## Acute hepatocyte glucocorticoid receptor knockout versus control in fed mouse liver at zeitgeber time 14

In adult mice carrying a floxed Nr3c1 gene, the glucocorticoid receptor was removed acutely from hepatocytes, and control mice of the same genotype received a GFP virus. Livers were sampled after feeding, early in the dark phase (zeitgeber time 14). The receptor mediates glucocorticoid control of hepatic gene expression, including amino acid-degrading enzymes.

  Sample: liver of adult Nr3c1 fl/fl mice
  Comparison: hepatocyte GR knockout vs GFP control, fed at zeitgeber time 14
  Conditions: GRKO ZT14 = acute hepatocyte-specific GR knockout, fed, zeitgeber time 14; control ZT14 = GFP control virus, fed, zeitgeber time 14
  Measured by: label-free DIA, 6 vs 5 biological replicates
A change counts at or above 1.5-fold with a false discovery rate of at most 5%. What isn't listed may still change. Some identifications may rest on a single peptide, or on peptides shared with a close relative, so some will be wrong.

Of 5165 proteins compared, 5 were higher and 5 lower in “GRKO ZT14” than in “control ZT14”.

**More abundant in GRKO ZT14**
  Cttnbp2nl CTTNBP2 N-terminal-like protein  4.5-fold, 6/6 agree
  Acaa1a 3-ketoacyl-CoA thiolase A, peroxisomal  2.1-fold, 6/6 agree
  Ddah1 N(G),N(G)-dimethylarginine dimethylaminohydrolase 1  1.8-fold, 6/6 agree
  Aldh1a1 Aldehyde dehydrogenase 1A1  1.6-fold, 6/6 agree
  Ces2e Pyrethroid hydrolase Ces2e  1.5-fold, 6/6 agree

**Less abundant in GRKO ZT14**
  Txnrd3 Thioredoxin reductase 3  2-fold, 6/6 agree
  Sult1d1 Sulfotransferase 1 family member D1  1.9-fold, 6/6 agree
  Fmo5 Flavin-containing monooxygenase 5  1.8-fold, 6/6 agree
  Tat Tyrosine aminotransferase  1.7-fold, 6/6 agree
  Gldc Glycine dehydrogenase (decarboxylating), mitochondrial  1.7-fold, 6/6 agree

Tyrosine aminotransferase, Gldc, Fmo5 and Sult1d1 are lower in the knockout livers, while the peroxisomal thiolase Acaa1a and Ddah1 are higher. Fewer proteins pass the test at this timepoint than before feeding or later in the night, partly because this comparison has only five control livers.